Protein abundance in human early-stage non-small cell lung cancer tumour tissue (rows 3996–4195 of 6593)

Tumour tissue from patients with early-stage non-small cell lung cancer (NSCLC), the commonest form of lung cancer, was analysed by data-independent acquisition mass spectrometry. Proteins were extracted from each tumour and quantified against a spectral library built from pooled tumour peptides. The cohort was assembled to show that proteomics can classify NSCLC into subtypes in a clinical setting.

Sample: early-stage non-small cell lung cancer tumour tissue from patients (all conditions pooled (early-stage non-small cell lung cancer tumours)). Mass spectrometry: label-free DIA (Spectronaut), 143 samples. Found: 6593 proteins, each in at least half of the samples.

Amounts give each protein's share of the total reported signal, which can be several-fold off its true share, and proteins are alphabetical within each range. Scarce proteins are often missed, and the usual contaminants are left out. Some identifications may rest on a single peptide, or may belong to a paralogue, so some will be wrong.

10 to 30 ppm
  ABHD14A-ACY1
  ADGRF1
  AK4
  AKAP9
  ANAPC4
  ARFIP2
  ARID1B
  ARIH2
  ASH2L
  ATP6AP1
  ATPAF1
  ATXN3
  BABAM2
  BCAP29
  BCCIP
  BCS1L
  CA8
  CAMK2G
  CCDC43
  CD4
  CDC42BPA
  CENPB
  CHAF1A
  CLIP1
  CLMN
  COPS5
  COX6B1
  CRIP1
  CSTF1
  DAPK3
  DAXX
  DBR1
  DCTD
  DDX31
  DECR2
  DIABLO
  DMAC2L
  DMTN
  DNAJA4
  DOCK10
  EHMT1
  ELAPOR1
  EMILIN2
  F9
  FADS2
  FCGR1A
  FMO5
  GDF15
  GEMIN2
  GHDC
  GNA12
  GOLIM4
  GPAT3
  GRIPAP1
  HINT2
  HLA-F
  IGHV1-69
  IGHV3-72
  IGKV1-8
  IGKV2D-29
  IGLV2-11
  INPPL1
  INTS11
  INTS4
  ITGAL
  KDM3B
  KIFC1
  KLF5
  LAIR1
  LIMD1
  LSG1
  MAGED2
  MAN1B1
  MARCHF5
  MDN1
  METTL13
  METTL17
  MFN2
  Mgu
  MIA2
  MICU2
  MINDY1
  MMP10
  MON2
  MPG
  MRI1
  MRPL23
  MRPL28
  MRPS11
  MSMO1
  MYORG
  NADK
  NADSYN1
  NCBP3
  NDC80
  NDNF
  NDUFAF6
  NDUFB8
  NDUFB9
  NEFM
  NEU1
  NFKB2
  NLE1
  NOL11
  NQO2
  NUDT1
  NUDT12
  PACSIN3
  PADI2
  PALS2
  PARP12
  PCSK1
  PDE4DIP
  PDE6D
  PDIA2
  PEF1
  PHC2
  PHIP
  PI4KB
  PIK3CD
  PIP4K2B
  PLEK2
  PNMA5
  POF1B
  POLD2
  POLR1B
  POLR1C
  POLR1D
  POLR1F
  POM121C
  PPIL2
  PPOX
  PPP2R1B
  PPTC7
  PRKCB
  PRKCI
  PRR36
  PSMA2
  PTBP2
  PTPN2
  PURB
  PUS10
  PUS7
  PWP2
  QRICH1
  RALBP1
  RANBP9
  RBMS2
  RBPJ
  RCSD1
  REPS2
  RERE
  RFK
  RNF114
  RNF170
  RTF2
  SBF1
  SDC2
  SDF4
  SEC14L2
  SEH1L
  SETD7
  SHFL
  SLC15A4
  SQSTM1
  ST6GAL1
  STK25
  STX1A
  SYAP1
  SYNE2
  SYNPO
  TACO1
  TAPT1
  TASOR2
  TBC1D25
  TBPL1
  TCEAL4
  THEM4
  TMC5
  TMEM45B
  TMEM87A
  TMEM87B
  TMTC3
  TNPO2
  TNPO3
  TOR3A
  TRAPPC5
  TRIM22
  TRIP13
  TTC3
  TTN
  TXNL4A
  VAMP2
  VPS18
  VPS52
  WDR37
  XPNPEP3
  YIF1A
  ZC3H7B
  ZNF644